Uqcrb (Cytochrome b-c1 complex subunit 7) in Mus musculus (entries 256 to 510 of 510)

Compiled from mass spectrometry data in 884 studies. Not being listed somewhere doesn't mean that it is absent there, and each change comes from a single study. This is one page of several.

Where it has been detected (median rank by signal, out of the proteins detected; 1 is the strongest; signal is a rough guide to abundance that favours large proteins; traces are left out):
* cochlea; #690 of 1500 (1 study)
* Hepa 1-6 cells; #1400 of 6100 (2 studies, 1400 to 1500)
* Paneth cells (Mus musculus with Salmonella enterica); #1200 of 4600 (1 study)
* middle cerebral artery; #600 of 1100 (1 study)
* AML cells; #1400 of 5600 (1 study)
* LLC cells; #1400 of 5500 (1 study)
* pre-B cells; #1000 of 3000 (2 studies, 260 to 1800)
* Ba/F3 cells; #1300 of 4900 (3 studies, 1200 to 1800)
* 1-cell embryo; #850 of 2000 (2 studies, 710 to 990)
* CGR8 cells; #1500 of 6000 (1 study)
* gastruloids; #1400 of 5000 (1 study)
* neocortex; #1400 of 5100 (1 study)
* 2-cell embryo; #830 of 1800 (2 studies, 710 to 940)
* NIH-3T3 cells; #1300 of 4900 (7 studies, 1100 to 2400)
* tail tendon; #940 of 2300 (1 study)
* bone marrow monocytes; #1300 of 4100 (1 study)
* hippocampal slice culture; #830 of 1800 (1 study)
* synovial fluid cells; #1100 of 3100 (1 study)
* lung neutrophils; #1200 of 3800 (1 study)
* naive CD4+ T cells; #960 of 2300 (2 studies, 930 to 990)
* RAW264.7 cells (Mus musculus with Streptococcus suis); #1100 of 2800 (1 study)
* peritoneal exudate cells; #1400 of 4700 (1 study)
* bone marrow neutrophils; #1200 of 3700 (2 studies, 970 to 1500)
* posterior presomitic mesoderm; #1800 of 7400 (1 study)
* E0771 cells; #1600 of 6000 (1 study)
* preMegE bone marrow progenitors; #1400 of 4200 (1 study)
* Th17 cells; #1400 of 4600 (2 studies, 1300 to 1600)
* cardiac endothelial cells; #990 of 2100 (1 study)
* bEnd.3 cells; #1600 of 5300 (2 studies, 1500 to 1600)
* forepaw; #1300 of 3500 (1 study)
* pancreatic ductal adenocarcinoma xenograft (Homo sapiens with Mus musculus); #1200 of 2800 (1 study)
* iKras PDAC cells; #1600 of 5100 (1 study)
* 3T3-L1 adipocytes; #1200 of 3000 (1 study)
* splenic CD4+ T cells; #920 of 1700 (1 study)
* retinal progenitor cells; #1600 of 4700 (1 study)
* bone marrow-derived dendritic cells; #1200 of 2900 (2 studies, 790 to 1600)
* NCU10K cells; #1400 of 3600 (1 study)
* TtT/GF cells; #1000 of 2000 (1 study)
* spinal cord macrophages; #2100 of 8400 (1 study)
* activated B cells; #2100 of 7800 (2 studies, 1600 to 2500)
* BMA3.1A7 cells; #1700 of 5500 (1 study)
* RIL-175 cells; #1100 of 1900 (1 study)
* MPC3 cells; #1200 of 2500 (1 study)
* AML12 cells; #1600 of 4100 (3 studies, 1400 to 1900)
* cancer-associated fibroblasts; #1800 of 5500 (1 study)
* MEF cells; #1800 of 5100 (1 study)
* podocytes; #1500 of 3500 (1 study)
* mesangial cells; #1500 of 3500 (1 study)
* NSC-34 cells; #2000 of 6300 (1 study)
* muscle satellite cells; #1300 of 2700 (1 study)
* IMG microglial cells; #2300 of 7700 (2 studies, 2000 to 2600)
* bone marrow-derived macrophages (Mus musculus with Mycobacterium avium); #1200 of 2100 (1 study)
* peritoneal mast cells; #1800 of 4700 (1 study)
* C2C12 cells; #2100 of 6100 (2 studies, 1100 to 3200)
* embryo head; #2300 of 7400 (1 study)
* sciatic nerve; #2200 of 6400 (5 studies, 560 to 2700)
* cortical astrocytes; #2300 of 6500 (1 study)
* lymph node fibroblastic reticular cells; #1500 of 2800 (1 study)
* cytotoxic T cells; #2300 of 6600 (5 studies, 1500 to 2500)
* cecal contents (microbial community with Mus musculus); #1200 of 1800 (1 study)
* Pfa1 embryonic fibroblasts; #1300 of 1900 (1 study)
* MH22a cells; #2300 of 6300 (1 study)
* germinal vesicle oocytes; #1800 of 3800 (2 studies, 770 to 2900)
* saliva; #1600 of 2700 (1 study)
* pericytes; #2200 of 5000 (1 study)
* glomerular endothelial cells; #2000 of 4000 (1 study)
* blood myeloid cells; #2500 of 6000 (1 study)
* CLU177 cells; #2200 of 4100 (1 study)
* N9 microglia; #2800 of 6300 (1 study)
* forebrain excitatory neurons; #2500 of 4700 (1 study)
* paw skin; #3100 of 6900 (2 studies, 3100 to 3200)
* naive CD8+ T cells; #2700 of 4700 (2 studies)
* mammary xenograft tumor (Homo sapiens with Mus musculus); #3800 of 8100 (1 study)
* natural killer cells; #3000 of 4600 (1 study)
* activated CD4+ T cells; #3000 of 4400 (1 study)
* ML-1 cells; #4100 of 7000 (1 study)

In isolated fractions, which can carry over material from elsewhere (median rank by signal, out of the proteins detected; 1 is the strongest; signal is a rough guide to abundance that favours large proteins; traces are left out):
* heart, amyloid fibrils; #5 of 310 (1 study)
* cortical neuron soma, soma; #75 of 5800 (1 study)
* heart, membranes; #81 of 3800 (2 studies, 69 to 93)
* striatum, synaptic membranes; #65 of 2400 (1 study)
* skeletal muscle, mitochondria; #35 of 680 (2 studies, 23 to 47)
* hippocampus, autophagic vesicles; #59 of 1800 (1 study)
* brain, peptide fraction (molecular weight cut-off filtrate); #38 of 630 (1 study)
* heart, mitochondria; #49 of 890 (15 studies, middle half 29 to 64)
* brown adipose tissue, mitochondria; #64 of 1100 (6 studies, 48 to 260)
* heart, integral membranes; #64 of 1100 (1 study)
* kidney, mitochondria; #86 of 1600 (1 study)
* skeletal muscle, integral membranes; #76 of 1100 (1 study)
* skeletal muscle, soluble fraction; #130 of 3100 (1 study)
* striatum, synaptosomes; #210 of 7800 (1 study)
* cortical neuron neurites, neurites; #170 of 4500 (1 study)
* hippocampus, synaptosomes; #140 of 3100 (5 studies, 40 to 420)
* brain, mitochondrial-derived vesicles; #47 of 330 (1 study)
* inferior colliculus, synaptosome-enriched P2 fraction; #180 of 4700 (1 study)
* kidney tubular epithelial cells, mitochondria; #100 of 1400 (1 study)
* striatum, synaptic mitochondria; #90 of 1000 (1 study)
* brain, mitochondria; #140 of 2400 (3 studies, 90 to 200)
* brown adipocytes, mitochondria; #160 of 3200 (1 study)
* cerebral cortex, synaptic fraction; #120 of 1700 (1 study)
* kidney, integral membranes; #140 of 1700 (1 study)
* synaptosomes; #160 of 2300 (2 studies, 120 to 210)
* liver, mitochondria; #140 of 1800 (8 studies, middle half 130 to 310)
* sciatic nerve, myelin; #110 of 1000 (1 study)
* hippocampus, P2 membrane fraction; #210 of 2900 (1 study)
* skeletal muscle, myofibrillar fraction; #140 of 1100 (1 study)
* brain and spinal cord, myelin; #300 of 4400 (1 study)
* neocortex, polysomes; #200 of 2000 (1 study)
* intestine, integral membranes; #210 of 1900 (1 study)
* brain, synaptosomes; #200 of 1800 (1 study)
* spinal cord, insoluble fraction; #300 of 3800 (1 study)
* cerebral cortex, synaptic membranes; #160 of 1100 (1 study)
* forebrain, integral membranes; #220 of 1900 (1 study)
* hepatic stellate cells, membranes; #320 of 3900 (1 study)
* primary hepatocytes, insoluble fraction; #240 of 2200 (1 study)
* brain, extracellular vesicles; #190 of 1300 (3 studies, 150 to 1100)
* brain, synaptic vesicles; #310 of 3100 (1 study)
* gastrocnemius muscle, soluble fraction; #370 of 4300 (1 study)
* GT1-7 cells, mitochondria; #330 of 3400 (1 study)
* triceps brachii muscle, soluble fraction; #160 of 720 (1 study)
* kidney, nuclear extract; #500 of 7200 (1 study)
* GT1-7 cells, light organelle pellet; #380 of 3500 (1 study)
* intestinal organoids, mitochondria; #340 of 2700 (1 study)
* adipocytes, extracellular vesicles; #270 of 1800 (1 study)
* liver, cytoplasm; #560 of 6600 (1 study)
* cerebral cortex, synaptosomes; #640 of 8100 (1 study)
* cerebellar neurons, axons; #260 of 1100 (1 study)
* frontal cortex, synaptosomes; #430 of 3000 (1 study)
* brain, myelin; #320 of 1600 (1 study)
* liver, membranes; #500 of 3500 (1 study)
* brain, synaptoneurosomes; #550 of 4300 (1 study)
* bone marrow, membranes; #790 of 8500 (1 study)
* embryonic stem cells, nucleus; #700 of 6700 (1 study)
* urinary bladder, integral membranes; #370 of 1800 (1 study)
* lung, integral membranes; #410 of 2200 (1 study)
* brain, membranes; #540 of 3700 (4 studies, 140 to 1000)
* retina photoreceptor segments, photoreceptor segments; #500 of 3000 (1 study)
* neocortex, 80S ribosomes; #440 of 2200 (1 study)
* primary hepatocytes, culture medium; #510 of 2900 (1 study)
* cerebral cortex, synaptoneurosomes; #720 of 5500 (2 studies, 180 to 1300)
* small intestinal epithelial cells, membranes; #850 of 6400 (1 study)
* spleen, integral membranes; #500 of 2200 (1 study)
* liver, nuclear extract; #870 of 6500 (1 study)
* brain, nucleus; #620 of 3100 (1 study)
* gonadal white adipocytes, culture medium; #970 of 6900 (1 study)
* kidney, extracted fraction; #580 of 2300 (1 study)
* skeletal muscle, insoluble fraction; #520 of 1800 (1 study)
* brain, pericentric heterochromatin; #650 of 2800 (1 study)
* lung, insoluble fraction; #560 of 2000 (1 study)
* mesothelial cells, membranes; #1000 of 6000 (1 study)
* brain microvessels, microvascular fragments; #1300 of 9100 (1 study)
* retina, membranes; #920 of 4200 (1 study)
* cancer-associated fibroblasts, culture medium; #840 of 3400 (1 study)
* stem cells, chromatin; #1000 of 4300 (1 study)
* lung, nuclear extract; #1800 of 7400 (1 study)

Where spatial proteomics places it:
* mitochondrion; cortical neurons, liver, E14TG2a cells

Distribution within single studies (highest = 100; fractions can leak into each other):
* right ventricle 100, left ventricle 60, left atrium 31, right atrium 30
* heart 100, telencephalon 40, skeletal muscle 39, cerebellum 37, down to spleen 24
* kidney 100, lung 26, thymus 5, spleen 4
* skeletal muscle 100, muscle-tendon junction 69, tendon 17
* heart 100, skeletal muscle 45, kidney 41, liver 28, down to spleen 2
* dorsal spinal cord 100, dorsal root ganglion 80, sciatic nerve 17, paw skin 9
* fractions of 4T1 cells: motile vesicles 100, 2800 g pellet 45, blebbisomes 44, large extracellular vesicles 9, down to small extracellular vesicles 1

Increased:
* brain of C57BL/6J mice | 4 weeks vs 1 week of age | 2.7× (n=9)
* brown adipose tissue of mice | 12 weeks high-fat diet vs chow diet, in wild type | 1.8× (n=4)
* C2C12 mouse myoblast cells | Zbed6 knockout vs wild type | 1.8×
* primary CD4+ T cells from mice transduced with an empty vector | CD3/CD28 activation for 48 h vs non-stimulated, empty vector | 1.5× (n=4)
* cortical membrane fraction of female B6C3F1/J mice, reconstituted in peptidiscs | APP transgenic vs wild type, both vehicle-treated | 1.6× (n=3)
* astrocytes cultured from postnatal cerebral cortex of C57BL/6J mice | EGF + bFGF vs bFGF alone (10-day culture) | 1.5× (n=4)
* mouse embryonic fibroblasts and early iPSC colonies during reprogramming with Yamanaka factors | CYLD-deficient vs wild-type, day 3 of reprogramming | 2.3× (n=3)
* mouse embryonic fibroblasts and early iPSC colonies during reprogramming with Yamanaka factors | CYLD-deficient vs wild-type, day 4 of reprogramming | 1.9× (n=3)
* gastrocnemius muscle of adult male mice | COX10 knockout vs wild type | 2.2× (n=3)
* mini-gut organoids grown from mouse Lgr5+ intestinal stem cells in Matrigel | differentiated enterocyte-like state (Wnt inhibition with IWP-2) vs crypt-like state (Wnt stimulation with CHIR99021) | 1.8× (n=3)
* mini-gut organoids grown in Matrigel from mouse Lgr5+ intestinal stem cells | differentiated (Wnt inhibition, IWP-2) vs crypt-like (Wnt stimulation, CHIR99021) | 1.8× (n=3)
* kidney of C57BL/6J mice | 4 weeks vs 1 week of age | 3× (n=10)
* cultured primary mouse mast cells | IgE and IL-4 vs untreated | 2× (n=4)
* cultured primary mouse mast cells | IgE and IL-33 vs untreated | 1.8× (n=4)
* cultured primary mouse mast cells | IL-4 and IL-33 vs untreated | 1.5× (n=4)
* cultured primary mouse mast cells | IgE, IL-4 and IL-33 vs untreated | 1.5× (n=4)
* mouse embryonic fibroblast (MEF) cells | osmotic stress (sucrose 450 mosm/L, 24 h) vs control medium, both mock transfected | 1.6× (n=5)
* neocortex lysate of CD-1 mice | E15.5 vs E14 | 1.8× (n=3)
* back skin of mice | old vs young | 2× (n=4)
* subcutaneous white adipose tissue of male C57BL/6J mice | cold (5 °C) vs thermoneutral (30 °C), 3 weeks | 4.9× (n=5)

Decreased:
* 3T3-L1 adipocytes differentiated in culture | Lactobacillus reuteri lysate vs untreated, day 8 of differentiation | 1.6× (n=4)
* splenic follicular B cells from mice, sorted and activated in culture with anti-IgM and IL-4 for 24 h | Myc knockout vs control | 2.3× (n=3)
* brown adipose tissue of adult mice | germline Ucp1 knockout vs wild type | 1.6× (n=8)
* mouse C2C12 myoblast cells | Psme3 siRNA vs control luciferase siRNA | 1.8× (n=2)
* CD8+ T cells from wild-type mice | CD3/CD28 stimulation for 48 h vs not stimulated, Foxk1 knockout | 2.4× (n=4)
* EpCAM+ colonic epithelial cells sorted from distal colon of C57BL/6 mice | wild-type C. rodentium-attached cells (6 dpi) vs uninfected | 1.5× (n=3)
* EpCAM+ colonic epithelial cells sorted from distal colon of C57BL/6 mice | CRM12 C. rodentium-attached cells (6 dpi) vs uninfected | 1.4× (n=3)
* in vitro activated cytotoxic T lymphocytes from mouse, maintained in IL-2 | Usp30 knockout vs wild type, IL-2 maintained | 6.1× (n=4)
* in vitro activated cytotoxic T lymphocytes from mouse, maintained in IL-2 | Usp30 knockout vs wild type, both restimulated with anti-CD3 for 4.5 h | 4× (n=4)
* in vitro activated cytotoxic T lymphocytes from mouse, maintained in IL-2 | Usp30 knockout vs wild type, both restimulated with anti-CD3 for 4.5 h plus cycloheximide | 5.6× (n=4)
* in vitro activated cytotoxic T lymphocytes from mouse, maintained in IL-2 | cycloheximide vs none, during 4.5 h anti-CD3 restimulation, Usp30 knockout | 1.5× (n=4)
* mouse embryonic fibroblasts | 1.5 mM IMT (48 h) vs untreated control | 2.4× (n=4)
* mouse E14Tg2a embryonic stem cells | serum/LIF steady state vs 2iL ground state | 1.7× (n=3)
* mouse E14Tg2a embryonic stem cells | epiblast-like stem cells (72 h) vs 2iL ground state | 1.9× (n=3)
* mouse E14Tg2a embryonic stem cells | 2iL to serum/LIF for 1 day vs 2iL | 1.9× (n=3)
* mouse E14Tg2a embryonic stem cells | 2iL to serum/LIF for 3 days vs 2iL | 1.6× (n=3)
* mouse E14Tg2a embryonic stem cells | 2iL to serum/LIF for 7 days vs 2iL | 1.6× (n=3)
* ribosome-associated proteins enriched by RAPIDASH from mouse E14 embryonic stem cells vs ribosome-containing sucrose cushion pellet from mouse E14 embryonic stem cells | RAPIDASH eluate vs sucrose cushion pellet | 2.6× (n=3)
* epididymal visceral white adipose tissue of mice | 8 weeks high-fat diet vs 8 weeks regular chow | 2.3× (n=5)
* epididymal visceral white adipose tissue of mice | 4 weeks high-fat diet then 4 weeks chow vs 8 weeks regular chow | 2.3× (n=5)
* ultrapure mitochondria isolated from hearts of 11-week-old mice | Ssbp1 knockout vs control | 6.4× (n=5)
* ultrapure mitochondria isolated from hearts of 17-week-old mice | Ssbp1 knockout vs control | 9.7× (n=5)
* heart tissue of mice | heterozygous Chchd10 mutant knock-in vs wild type | 2.1× (n=4)
* Percoll-purified mitochondria from hearts of mice | Polrmt knockout vs control | 3.5× (n=9)
* Percoll-purified mitochondria from hearts of mice | Tfam knockout vs control | 5.5× (n=2)
* Percoll-purified mitochondria from hearts of mice | Mterf4 knockout vs control | 5× (n=4)
* Percoll-purified mitochondria from hearts of mice | Twnk knockout vs control | 2.6× (n=3)
* NP-40 soluble fraction of left ventricles of 14-17 week old mice | Rbm20 R636Q knock-in vs wild type | 1.4× (n=6)
* immortalized bone-marrow-derived macrophages from mice | Pam3CSK4 priming then transfected Kdo2-lipid A vs untreated | 2.7× (n=3)
* inguinal white adipose tissue of adult male C57BL/6J mice | high-fat diet-induced obesity vs chow-fed control | 3× (n=5)
* kidney of adult mice | unilateral ureteral obstruction vs sham operation | 4.8× (n=5)
* whole lenses of postnatal day 30 C57BL/6J mice vs whole lenses of postnatal day 1 C57BL/6J mice | postnatal day 30 vs postnatal day 1, wild type | 1.7× (n=3)
* mitochondria isolated from liver of adult C3H/HeJ mice | DEN-induced tumor vs nontumor tissue of DEN-treated mice | 1.8× (n=9)
* liver of C57BL/6N-background mice | Apc/Smad4 intestinal cancer cachexia vs wild-type littermates, males | 1.3× (n=2)
* liver of BALB/c nude mice | SEKI melanoma xenograft cachexia vs tumour-free controls, females | 1.4× (n=2)
* liver of male C57BL/6 mice | CCl4 vs olive oil control | 1.4× (n=3)
* liver of LAP-tTA/tetO-MYC mice | MYC-driven hepatocellular carcinoma (MYC on) vs normal liver (MYC off) | 2.7× (n=9)
* liver tissue of adult male C57BL/6N mice on a chow diet | IMT vs vehicle, both on a chow diet | 2.9× (n=3)
* liver tissue of adult male C57BL/6N mice on a high-fat diet | IMT vs vehicle, both on a high-fat diet | 2.5× (n=3)
* ultrapure mitochondria isolated from liver of adult male C57BL/6N mice on a chow diet | IMT vs vehicle, both on a chow diet | 3× (n=3)
* ultrapure mitochondria isolated from liver of adult male C57BL/6N mice on a high-fat diet | IMT vs vehicle, both on a high-fat diet | 2.3× (n=3)
* liver of adult male C57BL/6J mice | high-fat diet alternating with ketogenic diet vs high-fat diet alone | 1.7× (n=2)
* peptidisc membrane protein library from liver of mice | high-fat diet with ethanol in drinking water vs untreated | 2× (n=3)
* cytoplasmic fraction of livers from 3-month-old C57BL/6 mice | hepatocyte-specific Atg7 knockout vs control | 2×
* cytoplasmic fraction of livers from 3-month-old C57BL/6 mice | hepatocyte Atg7 knockout with p62 S351A vs control | 1.7×
* mouse NIH-3T3 fibroblasts | valinomycin vs vehicle | 4× (n=3)
* YFP-high sorted Purkinje neurons of mice | Mfn2 knockout vs control, at 8 weeks | 1.6× (n=3)
* right ventricle of mice | Pkp2 conditional knockout vs control | 2× (n=5)
* laser-microdissected type I fibers of soleus and tibialis anterior muscle from mice | homozygous R349P desmin knock-in vs wild type, type I fibers | 1.9× (n=3)

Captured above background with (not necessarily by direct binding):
* streptavidin pull-downs of mitochondrial proximity-labeled proteins from dissociated kidney cells of healthy C57BL/6 mice | photocatalyst CAT-S labeling vs no-catalyst control | 2.8× (n=3)

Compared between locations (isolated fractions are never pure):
* extracellular vesicles from mouse 4T1 breast cancer cells | MoVes vs small EVs | 500× higher (n=3)
* extracellular vesicles from mouse 4T1 breast cancer cells | MoVes vs large EVs | 10× higher (n=3)
* Mus musculus | abscess interface vs cortex, 10 days post infection | 12× lower (n=2)
* Mus musculus brain | MDVs vs parental mitochondria, PINK1 wild-type | 2.5× higher (n=3)
* Mus musculus brain | MDVs vs parental mitochondria, PINK1 knockout | 2.4× higher (n=3)
* Mus musculus | isolated brain endothelial cells vs full brain tissue | 1.7× lower (n=4)
* Salmonella-infected cecal mucosa of adult C57BL/6 mice, laser-capture microdissected, day 3 after infection | FnBPA5-positive vs FnBPA5-negative regions | 3.2× lower (n=4)
* Mus musculus | heart vs skeletal muscle | 2.4× higher (n=4)
* Mus musculus | kidney vs brain | 1.6× higher (n=2)
* Mus musculus nuclear extract | kidney vs liver, ZT4 | 1.8× higher (n=3)
* Mus musculus nuclear extract | kidney vs liver, ZT7 | 4.5× higher (n=3)
* Mus musculus | abscess vs cortex, 4 days post infection | 1.8× lower (n=3)
* heart tissue of mice | left atrium vs left ventricle | 1.9× lower (n=3)
* Mus musculus | lung vs kidney | 4.6× lower (n=3)
* Mus musculus membranes | lung vs liver | 2.5× lower (n=3)
* Mus musculus nuclear extract | lung vs liver, ZT10 | 3× lower (n=3)
* Mus musculus | sorted mast cells vs total peritoneal exudate cells | 1.5× lower (n=6)
* Mus musculus | pDC vs cDC2 | 4.9× higher (n=4)
* Mus musculus | outer nuclear layer vs photoreceptor segments, in control mice | 11× lower (n=6)
* heart tissue of mice | right atrium vs right ventricle | 3.4× lower (n=3)
* Mus musculus T-cell blasts | exosomes vs parental cell lysate | 5× higher (n=3)
* soleus muscle of mice, dissected into parts | tendon vs central muscle | 6× lower (n=4)
* soleus muscle of mice, dissected into parts | tendon vs muscle-tendon junction | 4.2× lower (n=4)